## General transcription factor IIH subunit 1 (GTF2H1) in Homo sapiens (entries 1 to 151 of 303)

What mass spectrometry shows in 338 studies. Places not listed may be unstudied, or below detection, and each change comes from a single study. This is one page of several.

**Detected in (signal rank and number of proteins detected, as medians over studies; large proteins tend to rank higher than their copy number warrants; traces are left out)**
- LM2 cells | no. 1600 of 7400 (1 study)
- hCMEC/D3 cells | no. 1100 of 3200 (1 study)
- Flp-In 293 cells | no. 2000 of 7700 (1 study)
- CD4+ CAR-T cells | no. 1700 of 5100 (1 study)
- Kasumi-1 cells | no. 1600 of 4500 (1 study)
- MEL202 R625G-DEG cells | no. 2400 of 7900 (1 study)
- cultured breast cell line | no. 2400 of 6900 (1 study)
- fibroblasts (Homo sapiens with Human betaherpesvirus 5) | no. 2400 of 6900 (1 study)
- NCI-H1568 cells | no. 2500 of 7200 (1 study)
- HFFF-TERT fibroblasts (Homo sapiens with human cytomegalovirus) | no. 2300 of 5800 (1 study)
- HFFF2 cells (Homo sapiens with Human betaherpesvirus 5) | no. 2500 of 6800 (1 study)
- TIG-3 cells | no. 2500 of 6700 (1 study)
- AsPC-1 cells | no. 2600 of 6700 (1 study)
- cancer cell lines | no. 2600 of 6900 (2 studies, 2500 to 2800)
- THP-1 macrophages | no. 2500 of 6300 (2 studies, 1200 to 3800)
- KYSE-270 cells | no. 2900 of 8300 (1 study)
- ARPE-19 cells | no. 2900 of 8300 (1 study)
- HEK293 Flp-In cells | no. 3000 of 8400 (1 study)
- HaCaT cells (Homo sapiens with Human alphaherpesvirus 1) | no. 2400 of 5800 (1 study)
- VM-Cub-1 cells | no. 1600 of 2400 (1 study)
- HT-29 cells | no. 3000 of 8300 (4 studies, 570 to 4900)
- mesangial cells | no. 2700 of 6800 (1 study)
- SCC13 cells | no. 2200 of 4400 (1 study)
- SK-MEL-2 cells | no. 2700 of 6600 (1 study)
- D283 Med cells | no. 3200 of 9600 (1 study)
- SU.86.86 cells | no. 3000 of 7900 (1 study)
- SW1710 cells | no. 1700 of 2500 (1 study)
- fibroblasts (Homo sapiens with human cytomegalovirus) | no. 2800 of 6600 (1 study)
- RC-K8 cells | no. 3100 of 7800 (1 study)
- SK-MEL-28 cells | no. 3600 of 11000 (1 study)
- UM-UC-3 cells | no. 1900 of 3100 (1 study)
- gastric cancer cell lines | no. 3000 of 7500 (1 study)
- HAP1 cells | no. 3000 of 7200 (7 studies, 1500 to 5700)
- mammary epithelial and breast cancer cell lines | no. 2300 of 4300 (1 study)
- K029A cells | no. 2900 of 6600 (1 study)
- intermediate monocytes | no. 2300 of 4100 (1 study)
- OPM-2 cells | no. 3300 of 8100 (1 study)
- urothelial cells (Homo sapiens with BK polyomavirus) | no. 3100 of 7500 (1 study)
- osteosarcoma cells | no. 3100 of 7100 (1 study)
- urothelial cells | no. 3200 of 7500 (1 study)
- MD55A3 cells | no. 3200 of 7700 (1 study)
- AML cells | no. 2900 of 6200 (2 studies, 1600 to 4200)
- DAOY cells | no. 3100 of 7000 (1 study)
- KM12C cells | no. 3100 of 6800 (1 study)
- SNU-C5 cells (Homo sapiens with Escherichia coli) | no. 3600 of 9100 (1 study)
- RKO cells | no. 3100 of 7000 (5 studies, 1600 to 3500)
- cervical squamous cell carcinoma cells | no. 3000 of 6300 (1 study)
- T-ALL cells | no. 3300 of 7500 (1 study)
- valve interstitial cells | no. 3300 of 7600 (1 study)
- NALM-6 cells | no. 3400 of 8100 (1 study)
- fibroblasts (Homo sapiens with Murine respirovirus) | no. 3300 of 7300 (1 study)
- fibroblasts | no. 3300 of 7300 (3 studies, 3200 to 4700)
- HFFF2 cells | no. 3100 of 6700 (1 study)
- A549-ACE2 cells (Homo sapiens with Severe acute respiratory syndrome coronavirus 2) | no. 3000 of 6300 (1 study)
- H460 cells | no. 3100 of 6500 (1 study)
- MelJuSo cells | no. 3100 of 6700 (1 study)
- SNU-C5 cells | no. 3400 of 8000 (1 study)
- A549-ACE2 cells | no. 3100 of 6300 (1 study)
- HCCLM3 cells | no. 3000 of 5800 (1 study)
- SW1990 cells | no. 3300 of 7000 (1 study)
- foreskin fibroblasts | no. 3300 of 7200 (1 study)
- 1321N1 cells | no. 4100 of 11000 (1 study)
- GP2d cells | no. 3100 of 6200 (1 study)
- ovarian tumor | no. 3700 of 8900 (1 study)
- BT-20 cells | no. 3500 of 8100 (1 study)
- SUM159PT cells | no. 3200 of 6800 (2 studies, 2600 to 3900)
- TEX cells | no. 3200 of 6800 (1 study)
- embryoid bodies | no. 3400 of 7200 (1 study)
- OMM2.3 cells | no. 2300 of 3300 (1 study)
- N/TERT-1 keratinocytes | no. 3300 of 6900 (1 study)
- A-498 cells | no. 3400 of 7400 (1 study)
- 1BR3-hTERT cells | no. 3400 of 7400 (1 study)
- giant cell tumor of bone cells | no. 3400 of 7000 (1 study)
- MCF7 cells | no. 3200 of 6600 (11 studies, middle half 3000 to 4500)
- MIA PaCa-2 cells | no. 3200 of 6500 (6 studies, 2100 to 4000)
- testis | no. 3000 of 5700 (1 study)
- osteoblasts | no. 3400 of 7100 (1 study)
- induced pluripotent stem cells | no. 3500 of 7700 (4 studies, 2900 to 4600)
- renal proximal tubular epithelial cells (Homo sapiens with BK polyomavirus) | no. 3500 of 7500 (1 study)
- renal proximal tubular epithelial cells | no. 3500 of 7500 (1 study)
- melanoma cells | no. 3500 of 7400 (1 study)
- NCI-H929 cells | no. 3800 of 8500 (1 study)
- KM12SM cells | no. 3300 of 6700 (1 study)
- LP-1 cells | no. 3800 of 8100 (1 study)
- DLD-1 cells | no. 3500 of 6800 (4 studies, 1800 to 5600)
- U2OS cells | no. 3600 of 7400 (9 studies, middle half 3400 to 4000)
- THP-1 cells | no. 3400 of 6500 (2 studies, 2700 to 4100)
- SKOV3-IP1 cells | no. 3400 of 6300 (1 study)
- HMC3 cells | no. 3800 of 8100 (2 studies, 3200 to 4400)
- MDA-MB-231 cells | no. 3300 of 5900 (13 studies, middle half 3000 to 3600)
- K562 cells | no. 3600 of 7000 (14 studies, middle half 2500 to 4000)
- COR-L24 cells | no. 3900 of 8500 (1 study)
- ERα-CALUX cells | no. 2900 of 4700 (1 study)
- acute myeloid leukemia cells | no. 2800 of 4300 (1 study)
- LNCaP cells | no. 3700 of 7600 (2 studies, 3000 to 4500)
- JeKo-1 cells | no. 3200 of 5500 (1 study)
- MM.1S cells | no. 3800 of 7600 (2 studies, 3200 to 4400)
- LS180 cells | no. 4500 of 11000 (1 study)
- 451Lu cells | no. 2800 of 4000 (1 study)
- WM239A cells | no. 3700 of 7200 (1 study)
- HUVEC-CS cells | no. 3400 of 5900 (1 study)
- SaOS-2 cells | no. 3200 of 5400 (2 studies, 2600 to 3800)
- kidney tubular epithelial cells | no. 4200 of 9200 (1 study)
- HCT116 cells | no. 3600 of 6700 (12 studies, middle half 3300 to 4300)
- HEK293T cells | no. 3800 of 7400 (14 studies, middle half 3500 to 4400)
- Hs 578T cells | no. 3300 of 5500 (1 study)
- ovarian clear cell carcinoma cells | no. 3400 of 6100 (1 study)
- HL-60 cells | no. 3400 of 5800 (2 studies, 2900 to 3800)
- Calu-3 cells | no. 3800 of 7400 (1 study)
- mesenchymal stem cells | no. 3700 of 6900 (2 studies, 3600 to 3800)
- HT-1080 cells | no. 4100 of 8500 (2 studies, 3200 to 5100)
- trophectoderm-like cells | no. 4200 of 8600 (1 study)
- SW480 cells | no. 3900 of 7400 (6 studies, 3000 to 5200)
- Merkel cell carcinoma xenograft tumor (Homo sapiens with Mus musculus) | no. 4600 of 11000 (1 study)
- lymphoma cell lines | no. 4300 of 9100 (1 study)
- EBC-1 cells | no. 3800 of 7100 (1 study)
- SW620 cells | no. 3700 of 6800 (3 studies, 2900 to 4100)
- colon cancer cells | no. 3500 of 6100 (1 study)
- JJN-3 cells | no. 4200 of 8400 (1 study)
- pelvis bone marrow | no. 3400 of 5500 (1 study)
- A375 cells | no. 4100 of 8000 (4 studies, 3400 to 4700)
- THP-1 macrophages (Homo sapiens with Vaccinia virus) | no. 3900 of 7200 (1 study)
- HEK293 cells | no. 4000 of 7700 (13 studies, middle half 3600 to 4600)
- Hep3B2.1-7 cells | no. 3700 of 6600 (1 study)
- U-87 MG cells | no. 4100 of 7900 (2 studies, 3900 to 4300)
- KM12 cells | no. 3400 of 5500 (2 studies, 2600 to 4300)
- A549-hACE2 cells | no. 3800 of 6700 (1 study)
- HFFF-TERT fibroblasts (Homo sapiens with Human betaherpesvirus 5) | no. 3900 of 7000 (2 studies, 3600 to 4200)
- A549 cells (Homo sapiens with Influenza A virus) | no. 4400 of 8800 (2 studies, 3500 to 5300)
- bone marrow mesenchymal stem cells | no. 3900 of 7100 (1 study)
- SCaBER cells | no. 3500 of 5400 (1 study)
- liver | no. 3700 of 6300 (2 studies, 2900 to 4600)
- A549 cells (Homo sapiens with Simian adenovirus Y25 with Severe acute respiratory syndrome coronavirus 2) | no. 3800 of 6400 (1 study)
- A549-hACE2 cells (Homo sapiens with Severe acute respiratory syndrome coronavirus 2) | no. 3900 of 6700 (1 study)
- KM12L4a cells | no. 3500 of 5600 (1 study)
- Calu-3 cells (Homo sapiens with Severe acute respiratory syndrome coronavirus 2) | no. 4100 of 7400 (3 studies, 3200 to 5300)
- U1 cells (Homo sapiens with Human immunodeficiency virus 1) | no. 3800 of 6400 (1 study)
- Jurkat cells | no. 3900 of 6800 (9 studies, middle half 3700 to 4400)
- NCI-H292 cells | no. 3700 of 6000 (1 study)
- iPSC-derived neural cells | no. 4300 of 8300 (1 study)
- MDA-MB-468 cells | no. 4500 of 8800 (2 studies, 4100 to 4800)
- OCI-Ly1 cells | no. 4200 of 7900 (1 study)
- peripheral blood leukemia cells | no. 3600 of 5800 (1 study)
- Ewing sarcoma cells | no. 4100 of 7300 (1 study)
- DKFZ-BT40 cells | no. 3600 of 5600 (1 study)
- Huh7 cells (Homo sapiens with MERS coronavirus) | no. 4000 of 6900 (1 study)
- PSN1 cells | no. 4500 of 8900 (1 study)
- T-REx-293 cells | no. 4600 of 8900 (1 study)
- OVCAR-8 cells | no. 3800 of 6300 (2 studies, 3500 to 4200)
- Ramos cells | no. 4000 of 6700 (2 studies, 3800 to 4100)
- CD4+ T cells | no. 4200 of 7700 (1 study)